# G1/S-specific cyclin CLN3 (CLN3) in Saccharomyces cerevisiae

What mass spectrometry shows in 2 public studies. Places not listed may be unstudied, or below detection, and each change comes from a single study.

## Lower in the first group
- chromatin fraction of alpha-factor G1-arrested Saccharomyces cerevisiae cells; Zeocin vs untreated, in wild-type cells: 4.1× (n=3)

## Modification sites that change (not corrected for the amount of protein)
- S534 phosphorylation (P13365): Saccharomyces cerevisiae wild-type cells grown in synthetic dextrose complete medium; nitrogen starvation vs exponential growth, wild type: 5.2× lower (n=6)
- S564 phosphorylation (P13365): Saccharomyces cerevisiae wild-type cells grown in synthetic dextrose complete medium; nitrogen starvation vs exponential growth, wild type: 7.4× lower (n=6)